**Podocalyxin (PODXL) in Chlorocebus sabaeus**

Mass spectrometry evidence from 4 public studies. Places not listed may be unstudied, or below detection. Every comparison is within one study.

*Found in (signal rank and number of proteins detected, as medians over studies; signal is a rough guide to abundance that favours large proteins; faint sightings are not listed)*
  COS-7 cells [no. 2600 of 7900 (1 study)]
  Vero E6 cells (Chlorocebus sabaeus with Severe acute respiratory syndrome coronavirus 2) [no. 2400 of 4400 (3 studies, 2200 to 3900)]
  Vero E6 cells [no. 4200 of 6100 (1 study)]